Arabidopsis thaliana AHASS2 – Acetolactate synthase small subunit 2, chloroplastic

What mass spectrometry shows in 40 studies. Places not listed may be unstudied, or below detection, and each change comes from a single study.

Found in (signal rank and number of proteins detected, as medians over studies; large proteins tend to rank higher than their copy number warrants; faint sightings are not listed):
cell suspension culture | no. 750 of 4800 (1 study)
cultured cells | no. 1100 of 3500 (3 studies, 550 to 1900)
embryo | no. 1100 of 1900 (1 study)
seedling | no. 1800 of 4700 (15 studies, middle half 1300 to 2400)
rosette | no. 1700 of 3800 (3 studies, 1000 to 2200)
shoot | no. 1900 of 4400 (5 studies, 1700 to 2600)
root | no. 2700 of 6600 (5 studies, 1800 to 4900)
leaf | no. 2200 of 3200 (4 studies, 1600 to 2600)
whole plant | no. 2900 of 4600 (5 studies, 1400 to 4700)

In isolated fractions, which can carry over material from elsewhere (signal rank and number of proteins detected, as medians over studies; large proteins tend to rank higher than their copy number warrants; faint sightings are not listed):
cell suspension culture, soluble fraction | no. 600 of 6000 (1 study)

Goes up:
seeds of Arabidopsis thaliana accession Col-0 | imbibed (48 h) vs after-ripened seeds, monosomal fraction | 19-fold (n=3)
seedlings of Arabidopsis thaliana Col-0 | clpc1 mutant vs wild type | 2-fold (n=3)
whole seedlings of Arabidopsis thaliana Col-0 grown 3 days in the dark | 48 h white light vs 0 h (etiolated) | 1.7-fold (n=3)
whole seedlings of Arabidopsis thaliana Col-0 grown 3 days in the dark | 72 h white light vs 0 h (etiolated) | 2.2-fold (n=3)
whole seedlings of Arabidopsis thaliana Col-0 grown 3 days in the dark | 96 h white light vs 0 h (etiolated) | 1.7-fold (n=3)

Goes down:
Arabidopsis thaliana suspension cell cultures | phosphate vs phosphate-starved | 1.9-fold (n=4)
leaves of 28-day-old Arabidopsis thaliana plants | pNHP1 line vs wild type | 1.7-fold (n=3)
leaves of 28-day-old Arabidopsis thaliana plants | pNHP2 line vs wild type | 1.9-fold (n=3)
seeds of Arabidopsis thaliana accession Cvi-0 vs seeds of Arabidopsis thaliana accession Col-0 | Cvi-0 vs Col-0, imbibed seeds, monosomal fraction | 11-fold (n=3)
seeds of Arabidopsis thaliana accession Cvi-0 vs seeds of Arabidopsis thaliana accession Col-0 | Cvi-0 vs Col-0, imbibed seeds, polysomal fraction | 4.9-fold (n=3)
6-day-old Arabidopsis thaliana Col-0 seedlings | lincomycin vs untreated, in Col-0 | 2-fold (n=3)
whole Arabidopsis thaliana plants | var1-1 mutant vs wild type, under cold stress at 12 °C | 2.6-fold (n=3)
Arabidopsis thaliana Col-0 plants | carbon starvation vs control with carbon | 3.3-fold (n=4)
Arabidopsis thaliana Col-0 plants | nitrogen starvation vs control with nitrogen | 3-fold (n=4)
Arabidopsis thaliana plants | carbon starvation vs control with carbon, in atg5 knockout | 4.3-fold (n=4)
Arabidopsis thaliana plants | nitrogen starvation vs control with nitrogen, in atg5 knockout | 5.1-fold (n=4); this study has 4 more such comparisons